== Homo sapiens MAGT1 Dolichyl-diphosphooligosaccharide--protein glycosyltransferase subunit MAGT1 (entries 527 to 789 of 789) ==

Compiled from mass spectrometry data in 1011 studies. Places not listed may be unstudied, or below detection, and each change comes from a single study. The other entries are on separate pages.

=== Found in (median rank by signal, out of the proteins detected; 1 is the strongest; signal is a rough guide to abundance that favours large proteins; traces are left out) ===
- femoral artery	rank 2200 of 3600 (1 study)
- CD3+ T cells	rank 2100 of 3100 (1 study)
- HEK293A cells	rank 2500 of 4400 (1 study)
- iPSC-derived neural cells	rank 3400 of 8300 (1 study)
- cartilage chondrocytes	rank 2100 of 3100 (1 study)
- HCCLM3 cells	rank 2900 of 5800 (1 study)
- bronchial epithelial cells	rank 2500 of 4600 (2 studies, 2400 to 2600)
- A549-hACE2 cells (Homo sapiens with Severe acute respiratory syndrome coronavirus 2)	rank 3100 of 6700 (1 study)
- A375 cells	rank 2900 of 5900 (10 studies, middle half 2300 to 3100)
- SK-N-BE(2) cells	rank 3100 of 6800 (2 studies, 2100 to 4100)
- H460 cells	rank 2600 of 4800 (2 studies, 1900 to 3300)
- kidney tubulointerstitium	rank 3100 of 6800 (1 study)
- SK-N-BE(2)-C cells	rank 2600 of 4700 (1 study)
- MFM223 and MDA-MB-231 cells	rank 3200 of 6900 (1 study)
- endothelial cells	rank 2500 of 4300 (1 study)
- THP-1 cells (Homo sapiens with Semliki Forest virus)	rank 2700 of 4900 (1 study)
- HPNE cells	rank 2700 of 4900 (1 study)
- synovial membrane	rank 3200 of 7000 (1 study)
- D283 Med cells	rank 3800 of 9600 (1 study)
- subcutaneous adipose tissue	rank 2700 of 4800 (2 studies, 2400 to 3000)
- Burkitt lymphoma tumor	rank 2700 of 4900 (1 study)
- MEL202 R625G-DEG cells	rank 3500 of 7900 (1 study)
- OCI-AML5 cells	rank 3000 of 5900 (1 study)
- A549-hACE2 cells	rank 3200 of 6700 (1 study)
- BJ-5ta cells	rank 3100 of 6400 (1 study)
- TIG-3 cells	rank 3200 of 6700 (1 study)
- Hep3B2.1-7 cells	rank 3200 of 6600 (1 study)
- glioblastoma cells	rank 3400 of 7200 (3 studies, 1300 to 3500)
- LOUCY cells	rank 2400 of 3600 (1 study)
- HUVEC-CS cells	rank 3100 of 5900 (1 study)
- neuroblastoma cells	rank 2500 of 3800 (1 study)
- HFFF-TERT fibroblasts (Homo sapiens with human cytomegalovirus)	rank 3000 of 5800 (1 study)
- breast	rank 3200 of 6600 (2 studies, 3000 to 3500)
- hepatocyte-like cells	rank 2300 of 3300 (1 study)
- cerebral organoids	rank 3200 of 6500 (6 studies, 1500 to 4100)
- heart left ventricle	rank 3300 of 6800 (2 studies, 3200 to 3400)
- cancer cell lines	rank 3300 of 6600 (1 study)
- MelJuSo cells	rank 2900 of 5000 (2 studies, 2100 to 3600)
- iPSC-derived neurons	rank 3500 of 7500 (4 studies, 1600 to 5200)
- meibomian gland carcinoma cells	rank 2500 of 3800 (1 study)
- testis	rank 3100 of 5700 (1 study)
- pancreatic duct-like organoids	rank 3000 of 5200 (2 studies, 2600 to 3300)
- lymphoma cell lines	rank 4000 of 9100 (1 study)
- SW480 and SW620 cells	rank 2500 of 3700 (1 study)
- MUTZ-3 cells	rank 2700 of 4200 (1 study)
- iPSC-derived myoblasts	rank 3200 of 5700 (1 study)
- N/TERT keratinocytes	rank 2900 of 4700 (1 study)
- A-498 cells	rank 3600 of 7400 (1 study)
- memory T cells	rank 3200 of 5500 (1 study)
- LM3 cells	rank 3100 of 5300 (1 study)
- KGN cells	rank 2700 of 4100 (1 study)
- UM-UC-3 cells	rank 3100 of 5200 (1 study)
- right atrium	rank 3100 of 5200 (1 study)
- iPS cells	rank 2800 of 4300 (3 studies, 2100 to 3300)
- endometrium	rank 2700 of 4000 (1 study)
- HFFF2 cells	rank 3500 of 6700 (1 study)
- fibroblasts (Homo sapiens with Murine respirovirus)	rank 3700 of 7300 (1 study)
- high-grade glioma	rank 2900 of 4600 (1 study)
- Flp-In T-REx 293 cells	rank 4000 of 8300 (1 study)
- GP2d cells	rank 3400 of 6200 (1 study)
- LNCaP cells	rank 3500 of 6300 (5 studies, 2100 to 3900)
- Huh7 xenograft tumor (Homo sapiens with Mus musculus)	rank 2900 of 4400 (1 study)
- 1BR3-hTERT cells	rank 3800 of 7400 (1 study)
- CD34+ hematopoietic stem/progenitor cells	rank 3700 of 7000 (1 study)
- JJN-3 cells	rank 4100 of 8400 (1 study)
- MDA-MB-415 cells	rank 2800 of 4000 (1 study)
- skin-derived mast cells	rank 2800 of 4100 (1 study)
- naive pluripotent stem cells	rank 2900 of 4300 (1 study)
- nasal epithelium ALI culture (Homo sapiens with Severe acute respiratory syndrome coronavirus 2)	rank 3000 of 4300 (1 study)
- SNU-423 cells	rank 3700 of 6600 (1 study)
- JeKo-1 cells	rank 3400 of 5500 (1 study)
- SK-N-SH cells (Homo sapiens with Severe acute respiratory syndrome coronavirus 2)	rank 3100 of 4600 (1 study)
- lentoid bodies	rank 4300 of 8700 (1 study)
- tumor	rank 3700 of 6200 (1 study)
- SKOV3-IP1 cells	rank 3700 of 6300 (1 study)
- NT2-D1 cells	rank 3300 of 5000 (1 study)
- HaCaT cells (Homo sapiens with Human alphaherpesvirus 1)	rank 3600 of 5800 (1 study)
- naive T cells	rank 3500 of 5400 (1 study)
- RC-K8 cells	rank 4200 of 7800 (1 study)
- TT cells	rank 4300 of 8100 (1 study)
- HFFF-TERT fibroblasts (Homo sapiens with Vaccinia virus)	rank 4100 of 6900 (2 studies, 3500 to 4700)
- HFFF-TERT fibroblasts	rank 4100 of 6900 (2 studies, 3500 to 4600)
- mammary xenograft tumor (Homo sapiens with Mus musculus)	rank 4500 of 8300 (1 study)
- fibroblasts (Homo sapiens with Human betaherpesvirus 5)	rank 4100 of 6900 (1 study)
- OV81.2 cells	rank 4200 of 7200 (1 study)
- KBM-7 cells	rank 4300 of 7500 (1 study)
- THP-1 macrophages (Homo sapiens with Vaccinia virus)	rank 4200 of 7200 (1 study)
- LM2 cells	rank 4300 of 7400 (1 study)
- COR-L24 cells	rank 4700 of 8500 (1 study)
- EGI-1 cells	rank 3900 of 5800 (1 study)
- Ewing sarcoma xenograft tumors (Homo sapiens with Mus musculus)	rank 3800 of 5600 (1 study)
- HFFF-TERT fibroblasts (Homo sapiens with Human betaherpesvirus 5)	rank 4600 of 7800 (1 study)
- Flp-In 293 cells	rank 4500 of 7700 (1 study)
- LNCaP AI cells	rank 4300 of 6700 (1 study)
- white matter	rank 4700 of 6900 (1 study)
- prefrontal cortex	rank 5400 of 8500 (1 study)
- Ewing sarcoma cells	rank 5100 of 7300 (1 study)

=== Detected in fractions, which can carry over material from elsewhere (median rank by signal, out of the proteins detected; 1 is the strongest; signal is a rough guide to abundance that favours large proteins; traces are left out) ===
- HEK293T cells, REEP5-positive ER membrane vesicles	rank 90 of 3700 (1 study)
- myeloma plasma cells, cell surface	rank 150 of 2000 (1 study)
- HEK293T cells, SEC61b-positive ER membrane vesicles	rank 200 of 1700 (1 study)
- lung adenocarcinoma cell lines, membranes	rank 230 of 2200 (1 study)
- metastatic melanoma tissue, extracellular vesicles	rank 440 of 6000 (1 study)
- myeloma cell lines, cell surface	rank 190 of 850 (1 study)
- lung, extracellular vesicles	rank 280 of 1800 (1 study)
- engineered vascular tissue, ECM-enriched extract (guanidine)	rank 590 of 7800 (1 study)
- glioblastoma cells, mitochondria-associated membranes	rank 640 of 7500 (1 study)
- MM.1S cells, cell surface	rank 420 of 2900 (1 study)
- IMR-90 cells, insoluble fraction	rank 670 of 7300 (1 study)
- SHEP21N cells, membranes	rank 470 of 3200 (1 study)
- U2OS cells, nucleus	rank 480 of 3100 (1 study)
- umbilical vein endothelial cells, mitochondria	rank 480 of 2900 (1 study)
- HEK293F cells, microsomes	rank 540 of 3500 (1 study)
- HL-60 cells, nucleus	rank 400 of 1900 (1 study)
- RPMI 8226 cells, cell surface	rank 540 of 2900 (2 studies, 520 to 550)
- SUP-B15 cells, cell surface	rank 510 of 2300 (1 study)
- HEK293T cells, microsomes	rank 860 of 6400 (1 study)
- NCI-H358 tumoroids, extracellular matrix extract	rank 550 of 2500 (1 study)
- ARPE-19 cells, late endosomes	rank 540 of 2400 (1 study)
- K562 cells, mitochondria insoluble fraction	rank 570 of 2700 (1 study)
- TOM-1 cells, cell surface	rank 530 of 2300 (1 study)
- Kelly cells, plasma membrane	rank 650 of 3400 (1 study)
- L363 cells, cell surface	rank 630 of 3000 (1 study)
- induced pluripotent stem cells, mitochondria-enriched membranes	rank 660 of 3300 (1 study)
- MRC-5 cells, membranes	rank 620 of 2800 (1 study)
- liver, microsomes	rank 740 of 3800 (1 study)
- AMO-1 cells, cell surface	rank 660 of 3000 (2 studies, 620 to 710)
- adipocytes, mitochondria	rank 540 of 2000 (1 study)
- fibroblasts, mitochondria-enriched membranes	rank 670 of 3100 (1 study)
- kidney organoids, cellular fraction	rank 790 of 4100 (1 study)
- BEAS-2B cells, nucleus	rank 740 of 3600 (1 study)
- engineered vascular tissue, soluble extract	rank 1200 of 8100 (1 study)
- NCI-H358 cells in decellularized lung scaffold, extracellular matrix extract (Homo sapiens with Rattus norvegicus)	rank 720 of 3000 (1 study)
- BV-173 cells, cell surface	rank 670 of 2500 (1 study)
- PNT2 cells, membranes	rank 740 of 3000 (1 study)
- IMR-90 cells, soluble fraction	rank 1200 of 7100 (1 study)
- kidney organoids, extracellular matrix	rank 850 of 3500 (1 study)
- P493-6 cells, membranes	rank 770 of 2700 (1 study)
- foreskin fibroblasts, cytoplasm	rank 1100 of 5900 (1 study)
- MDA-MB-231 cells, nucleus	rank 1000 of 4600 (1 study)
- plasma cells, cell surface	rank 920 of 3500 (1 study)
- A549 cells, early endosomes (Homo sapiens with Influenza A virus)	rank 1300 of 7400 (1 study)
- U2OS cells, mitochondria-enriched membranes	rank 980 of 3900 (1 study)
- HEK293 cells, mitochondria	rank 1400 of 7000 (2 studies, 1300 to 1400)
- A549 cells, late endosomes (Homo sapiens with Influenza A virus)	rank 1400 of 7200 (1 study)
- retinal pigment epithelium, mitochondria-enriched fraction	rank 1100 of 4100 (1 study)
- liver, low-speed pellet	rank 1000 of 3600 (1 study)
- KBM-7 cells, chromatin	rank 960 of 3200 (1 study)
- SH-SY5Y cells, plasma membrane	rank 1200 of 4600 (1 study)
- NB-EBC1 cells, plasma membrane	rank 1300 of 5000 (1 study)
- LAPC-4 cells, extracellular vesicles	rank 1300 of 5600 (1 study)
- NLF cells, plasma membrane	rank 1200 of 4300 (1 study)
- iPSC-derived cardiac fibroblast matrix, decellularized extracellular matrix	rank 1500 of 5700 (1 study)
- SK-N-BE(2)-C cells, plasma membrane	rank 1400 of 4900 (1 study)
- NGP cells, plasma membrane	rank 1500 of 5500 (1 study)
- cerebral cortex, microvessels	rank 1700 of 6100 (1 study)

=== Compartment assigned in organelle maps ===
- endoplasmic reticulum	Flp-In 293 cells, MRC-5 cells, fibroblasts, HFFF2 cells, U2OS cells, liver, HEK293 cells, SGBS adipocytes, THP-1 cells, CFBE41o- cells, A549 cells

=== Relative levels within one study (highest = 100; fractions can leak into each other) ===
- hepatocytes 100, hepatic stellate cells 57, Kupffer cells 43, liver sinusoidal endothelial cells 32
- SUP-B15 cells cell surface 100, TOM-1 cells cell surface 66, BV-173 cells cell surface 59, EBV B lymphoblastoid cells cell surface 34, down to KOPN-8 cells cell surface 8
- SET-2 cells 100, HL-60 cells 96, KG-1a cells 88, ME-1 cells 87, down to OCI-AML5 cells 34
- RPMI-7951 cells 100, SK-MEL-3 cells 94, SH-4 cells 82, G-361 cells 69, down to A375 cells 31
- SU.86.86 cells 100, KYSE-270 cells 44, TT cells 23, COR-L24 cells 20
- foreskin fibroblasts 100
- fractions of trophectoderm stem cells: nanovesicles 100, whole 35
- Jurkat cells 100, HEK293T cells 71, CAL-33 cells 58, SK-N-AS cells 46
- SNU-387 cells 100, PLC/PRF/5 cells 56, SNU-182 cells 50, HepG2 cells 47, down to HLF cells 24
- AsPC-1 cells 100, Panc 10.05 cells 89, HPAC cells 68, SW1990 cells 57, down to MIA PaCa-2 cells 31
- SNU-387 cells 100, PLC/PRF/5 cells 55, SNU-182 cells 50, HepG2 cells 46, down to HLF cells 24
- NOMO-1 cells 100, MOLM-16 cells 69, K562 cells 46
- BT-549 cells 100, MCF10A cells 63, MDA-MB-231 cells 50
- fractions of HEK293T cells: REEP5-positive ER membrane vesicles 100, microsomes 8, whole 2
- fractions of HEK293T cells: SEC61b-positive ER membrane vesicles 100, microsomes 15, whole 7
- fractions of MDA-MB-231 cells: motile vesicles 100, blebbisomes 47, large extracellular vesicles 47, small extracellular vesicles 1

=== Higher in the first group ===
- PeS-9 (4 µM, 48 h) vs DMSO vehicle — human 22Rv1 prostate cancer cells — 1.9-fold (n=3)
- 22Rv1 prostate cancer cells vs benign RWPE-1 cells, both in MEM — human 22Rv1 prostate cancer cells vs human RWPE-1 benign prostate epithelial cells — 1.7-fold (n=3)
- 3D culture vs 2D adherent culture, control shGFP cells — human A673 Ewing sarcoma cells — 1.4-fold (n=3)
- ulcerative colitis affected area vs control — ascending colon biopsies from pediatric patients — 1.9-fold (n=30)
- osteogenic induction for 14 days vs growth medium (day 0), mock control cells — human ASC/TERT1 adipose-derived mesenchymal stem cells carrying an empty vector — 4.4-fold (n=3)
- EBV infection (7 days) vs uninfected — primary B cells isolated from human peripheral blood and cultured — 1.5-fold (n=3)
- EBV infection (14 days) vs uninfected — primary B cells isolated from human peripheral blood and cultured — 1.9-fold (n=3)
- EBV infection (28 days) vs uninfected — primary B cells isolated from human peripheral blood and cultured — 1.8-fold (n=3)
- ARDS vs healthy control — sorted CD14++CD16- classical blood monocytes of adults — 3.2-fold (n=4)
- adipogenic differentiation (14 days) vs undifferentiated — human bone marrow-derived mesenchymal stromal cells expanded in culture — 2.3-fold (n=5)
- BT-549 triple-negative breast cancer cells vs non-tumorigenic MCF-10A cells — human BT-549 breast cancer cells vs human MCF-10A breast epithelial cells — 1.6-fold (n=9)
- colon tumour vs non-tumour mucosa — extracellular vesicles isolated from the interstitium of human colon tissue — 1.5-fold (n=10)
- FBL knockdown vs scrambled control, 96 h — cultured human cells — 1.3-fold (n=3)
- MG132 vs DMSO in cysteine-free medium — human HEK293T cells — 2.8-fold (n=4)
- MLN4924 vs DMSO in cysteine-free medium — human HEK293T cells — 1.8-fold (n=4)
- RSL3 vs vehicle (DMSO) — human HT-1080 fibrosarcoma cells — 1.3-fold (n=3)
- ulcer edge vs paired non-involved tissue — ileal biopsies from patients with Crohn's disease — 1.7-fold (n=8)
- Inflachromene (5 days) vs untreated — proliferative early-passage human IMR90 lung fibroblasts — 1.5-fold (n=3)
- day 1 vs day 0 of neuronal differentiation — H9 human embryonic stem cells differentiating into induced neurons by NGN2 induction — 1.4-fold (n=2)
- day 8 vs day 0 of neuronal differentiation — H9 human embryonic stem cells differentiating into induced neurons by NGN2 induction — 1.5-fold (n=2)
- ATG12 knockout vs wild type — human H9 embryonic stem cell-derived induced neurons at day 20 of differentiation — 1.3-fold (n=4)
- day 17 of differentiation vs day 0 — human induced pluripotent stem cells differentiated into keratinocytes in culture — 1.7-fold (n=5)
- day 4 of differentiation vs day 0 iPSCs — human Ff-I01 iPSCs differentiated into hepatocyte-like cells in 2D culture — 3.2-fold (n=2)
- day 7 of differentiation vs day 0 iPSCs — human Ff-I01 iPSCs differentiated into hepatocyte-like cells in 2D culture — 3.7-fold (n=3)
- day 9 of differentiation vs day 0 iPSCs — human Ff-I01 iPSCs differentiated into hepatocyte-like cells in 2D culture — 3-fold (n=3)
- day 11 of differentiation vs day 0 iPSCs — human Ff-I01 iPSCs differentiated into hepatocyte-like cells in 2D culture — 3.6-fold (n=3); this study has 3 more such comparisons
- apical-out suspension culture vs Matrigel culture, both in differentiation medium for 6 days — human jejunal enteroids derived from adult stem cells — 1.6-fold (n=4)
- CDS2 knockout vs control sgRNA — human K562 leukemia cells — 1.6-fold (n=4)
- ATP6V1E1 knockdown vs non-targeting control — lysosomes isolated by Lyso-IP from human K562 CRISPRi cells (total lysosomal extract) — 1.3-fold (n=3)
- 50 µM forskolin (24 h) vs ethanol solvent control — human KGN granulosa tumor cells — 1.5-fold (n=3)
- differentiation day 4 (96 h) vs proliferating myoblasts (day -1) — immortalized human KM155C25 skeletal muscle satellite cells — 1.4-fold (n=3)
- compound T (48 h) vs DMSO — human LNCaP cells — 1.5-fold (n=3)
- fibrotic uninvolved airways vs non-fibrotic control airways — airway cells laser-microdissected from human lung tissue sections — 1.8-fold (n=6)
- fibrotic honeycomb airways vs non-fibrotic control airways — airway cells laser-microdissected from human lung tissue sections — 2.3-fold (n=6)
- palbociclib (7 days) vs DMSO, in serum-containing medium — human MDA-MB-231 breast cancer cells — 1.6-fold (n=2)
- palbociclib (7 days) vs DMSO, serum-free medium for the last 24 h — human MDA-MB-231 breast cancer cells — 1.6-fold (n=3)
- compound T (48 h) vs DMSO — human NCI-H660 cells — 1.6-fold (n=3)
- BCL2 inhibitor (72 h) vs DMSO — human high-grade serous ovarian cancer cells — 2.8-fold (n=3)
- RMC-7977 (168 h) vs DMSO — human PANC-1 pancreatic cancer cells — 1.6-fold (n=3)
- day 59 duct-like organoids vs day 13 pancreatic progenitors — pancreatic cells differentiated in vitro from human embryonic stem cell line HUES8 — 1.6-fold (n=3)
- 5 uM brequinar (24 h) vs DMSO — human PaTu-8988T pancreatic cancer cells — 1.4-fold (n=3)
- formic acid vs water resuspension of the pellet — proteinase K-resistant amyloid-enriched pellet from human RT4 bladder cancer cells — quantified only in Formic acid (n=3)
- retinoic acid in 10% FBS for 6 days vs undifferentiated — human SH-SY5Y neuroblastoma cells — 1.6-fold (n=3)
- 2 days after wounding vs 1 day after wounding — full-thickness skin biopsies from leg wounds of healthy older adults — 1.4-fold (n=14)
- PMA-differentiated M0 macrophages vs undifferentiated THP-1 monocytes — PMA-differentiated human THP-1 macrophages vs human THP-1 cells — 1.8-fold (n=3)
- DON plus prostratin vs untreated — human U1 promonocytic cells latently infected with HIV-1 — 1.4-fold (n=3)
- DON vs untreated — human U937 promonocytic cells — 1.4-fold (n=3)
- DON plus prostratin vs untreated — human U937 promonocytic cells — 1.4-fold (n=3)

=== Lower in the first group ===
- ITM2B knockdown vs control — migrasomes purified from human 786-O renal carcinoma cells — 1.9-fold (n=3)
- 24 h after induction vs uninduced, both DMSO vehicle — chromatin fraction of human BLaER1 cells — 1.7-fold (n=3)
- hESC-macrophage engraftment vs no macrophages, day 3 — engineered cardiac microtissues from human embryonic stem cell-derived cardiomyocytes and fibroblasts — 1.9-fold (n=7)
- day 70 vs day 0 of differentiation — human cerebral organoids derived from stem cells — 1.3-fold (n=4)
- day 120 vs day 0 of differentiation — human cerebral organoids derived from stem cells — 1.4-fold (n=4)
- cortical organoids (IDMA medium) vs undifferentiated iPSCs — 10-week cortical organoids differentiated from human induced pluripotent stem cells vs human induced pluripotent stem cells (UCLiOO017-A-1 line) — 2.9-fold (n=3)
- cortical organoids (BrainPhys medium) vs undifferentiated iPSCs — 10-week cortical organoids differentiated from human induced pluripotent stem cells vs human induced pluripotent stem cells (UCLiOO017-A-1 line) — 2.1-fold (n=3)
- 14 days of differentiation (PBS) vs undifferentiated — human neural stem cells differentiated in culture for 14 days vs human neural stem cells in culture — 1.8-fold (n=3)
- neoplastic parenchyma vs histologically healthy acinar parenchyma — microdissected parenchymal regions of pancreas from pancreatic ductal adenocarcinoma patients — 1.9-fold (n=9)
- 25 µM mitragynine (24 h) vs DMSO vehicle — human HT-29 colorectal adenocarcinoma cells — 1.9-fold (n=5)
- Ngn2-induced neurons (18 days) vs hiPSCs — human hiPSC-derived Ngn2-induced neurons vs human hiPSCs — 2-fold (n=2)
- FAM134C-GFP rescue vs double knockout without rescue — human H9 embryonic stem cell-derived induced neurons at day 12 of differentiation — 1.3-fold (n=3)
- iPSC 201B7 vs parental dermal fibroblasts — human induced pluripotent stem cells 201B7 vs human dermal fibroblasts HDF1388 in culture — 1.6-fold (n=3)
- passage 0 vs day 17 of differentiation — human induced pluripotent stem cells differentiated into keratinocytes in culture — 1.7-fold (n=5)
- day 10 of neuronal differentiation vs undifferentiated iPSCs — human KOLF2.1J iPSCs differentiated into neurons in culture — 1.6-fold (n=5)
- day 14 of neuronal differentiation vs undifferentiated iPSCs — human KOLF2.1J iPSCs differentiated into neurons in culture — 3.1-fold (n=5)
- day 21 of neuronal differentiation vs undifferentiated iPSCs — human KOLF2.1J iPSCs differentiated into neurons in culture — 1.6-fold (n=5)
- chronic BRAF-inhibitor resistant vs parental, both DMSO-treated — human K029A melanoma cells — 2.2-fold (n=3)
- day 34 vs day 22 of differentiation — kidney organoids differentiated from human induced pluripotent stem cells — 1.8-fold (n=3)
- CPYPP (10 µM, 24 h) vs untreated — human MDA-MB-435 cells — 1.6-fold (n=2)
- pancreatoblastoma vs normal — formalin-fixed paraffin-embedded pancreas tissue from people — 1.8-fold (n=9)
- periprosthetic joint infection vs non-infectious arthroplasty failure — sonicate fluid from arthroplasty components removed at revision surgery from people — 1.7-fold (n=24)
- CPSF6 knockdown vs non-silencing control, both at 37 °C — human U-2 OS osteosarcoma cells — 2.4-fold (n=4)
- CPSF6 knockdown vs non-silencing control, both at 39 °C — human U-2 OS osteosarcoma cells — 1.9-fold (n=4)

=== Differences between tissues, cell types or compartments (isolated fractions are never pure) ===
- embryonal carcinoma cells vs foreskin fibroblasts — Homo sapiens — quantified only in Fibroblasts (n=3)
- density fraction 7 (mitochondria-enriched EVs) vs fraction 4 (endo-lysosomal-enriched EVs) — extracellular vesicles isolated by density gradient from postmortem brain tissue of individuals with Alzheimer's disease — 2.2-fold higher (n=8)
- membrane/organelle fraction vs cytosol, resting cells — Homo sapiens CD4+ T cells — 3.4-fold higher (n=3)
- isolated cerebral vessels vs bulk cortical tissue — cortical brain tissue of healthy adult humans — 7.8-fold higher (n=4)
- embryonic stem cells vs foreskin fibroblasts — Homo sapiens — quantified only in Fibroblasts (n=3)
- FOXJ1-positive vs FOXJ1-negative epithelium — laser-microdissected epithelial cells from human fallopian tube lesions and high-grade serous carcinoma — 2.1-fold lower (n=25)
- fibroblastic foci vs IPF alveoli — laser-capture microdissected formalin-fixed lung tissue from humans — 2.1-fold lower (n=12)
- foreskin fibroblasts vs H9 embryonic stem cells — Homo sapiens — 1.4-fold higher (n=3)
- microsomes vs cell lysate — human HEK293T cells expressing cleavable epitope-tagged REEP5 — 2.8-fold higher (n=3)
- microsomes vs cell lysate — human HEK293T cells expressing cleavable epitope-tagged SEC61b — 2.2-fold higher (n=3)
- HepG2 cells vs PH5CH hepatocytes — Homo sapiens — 1.6-fold higher (n=3)
- liver sinusoidal endothelial cells vs hepatocytes — Homo sapiens — 3.1-fold lower (n=3)
- low-density vs normal-density neutrophils, both after surgery — Homo sapiens — 49-fold lower (n=4)
- MoVes vs small EVs — extracellular vesicles from human MDA-MB-231 breast cancer cells — 76-fold higher (n=3)
- monocytes vs CD8+ T cells — Homo sapiens — 2.9-fold higher (n=4)
- nucleus vs cytosol — human neural stem cells — 1.7-fold higher (n=4)
- islets vs exocrine tissue, non-pregnant — Homo sapiens — 1.6-fold lower (n=6)
- RKO cells vs iPSCs — Homo sapiens — 1.4-fold higher (n=3)
- fibroblast-like synoviocytes vs mesenchymal stromal cells — Homo sapiens — 1.9-fold higher (n=5)